## At4g14200 (Pentatricopeptide repeat (PPR) superfamily protein) in Arabidopsis thaliana

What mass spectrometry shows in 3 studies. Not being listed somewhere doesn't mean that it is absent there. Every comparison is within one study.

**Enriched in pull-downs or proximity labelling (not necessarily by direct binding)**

TurboID-YFP-LTI6b pull-down vs no-bait background control, in Col-0, in streptavidin pull-downs from 5-day-old Arabidopsis thaliana whole seedlings: quantified only in Col-0 LTI6b bait (n=3)
TurboID-YFP-LTI6b pull-down vs no-bait background control, in cesa3je5, in streptavidin pull-downs from 5-day-old Arabidopsis thaliana whole seedlings: quantified only in je5 LTI6b bait (n=3)
TurboID-YFP-LTI6b pull-down vs untagged Col-0 background, in streptavidin pull-downs from biotin-treated Col-0 seedlings expressing TurboID-YFP-LTI6b vs streptavidin pull-downs from biotin-treated Col-0 seedlings without TurboID construct: quantified only in LTI6b in Col-0 (n=3)
TurboID-YFP-LTI6b pull-down vs untagged rhm1-1 background, in streptavidin pull-downs from biotin-treated rhm1-1 mutant seedlings expressing TurboID-YFP-LTI6b vs streptavidin pull-downs from biotin-treated rhm1-1 mutant seedlings without TurboID construct: quantified only in LTI6b in rhm1-1 (n=3)
TurboID-YFP-REM1.2 vs Col-0 without TurboID, both in control medium, in streptavidin pull-downs of biotinylated proteins from five-day-old Arabidopsis thaliana seedlings: quantified only in REM1.2 control (n=3)
TurboID-YFP-REM1.2 vs Col-0 without TurboID, both in 0.5 M sorbitol for 15 min, in streptavidin pull-downs of biotinylated proteins from five-day-old Arabidopsis thaliana seedlings: quantified only in REM1.2 sorbitol (n=3)
TurboID-ROP6 pull-down vs TurboID-YFP alone, both mock-treated, in streptavidin pull-downs from 7-day-old Arabidopsis thaliana seedlings expressing TurboID-Venus-ROP6 vs streptavidin pull-downs from 7-day-old Arabidopsis thaliana seedlings expressing TurboID-YFP: quantified only in ROP6 mock (n=3)
TurboID-ROP6 pull-down vs TurboID-YFP alone, both IAA-treated, in streptavidin pull-downs from 7-day-old Arabidopsis thaliana seedlings expressing TurboID-Venus-ROP6 vs streptavidin pull-downs from 7-day-old Arabidopsis thaliana seedlings expressing TurboID-YFP: quantified only in ROP6 IAA (n=3)

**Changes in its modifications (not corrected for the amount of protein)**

S748 and/or S753 phosphorylation (AT4G14200): phosphite vs phosphate-starved, in Arabidopsis thaliana suspension cell cultures: 4.8x lower (n=3)